# XPO7 (exportin 7) in Equus caballus

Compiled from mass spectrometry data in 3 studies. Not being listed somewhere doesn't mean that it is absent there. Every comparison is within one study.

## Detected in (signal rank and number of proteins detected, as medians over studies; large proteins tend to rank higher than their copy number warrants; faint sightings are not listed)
  myofibroblasts	#1400 of 3200 (1 study)
  left atrium	#2200 of 3500 (2 studies, 1500 to 2900)
  right atrium	#2800 of 4800 (1 study)
  left ventricle	#3000 of 4500 (1 study)
  right ventricle	#3200 of 4600 (1 study)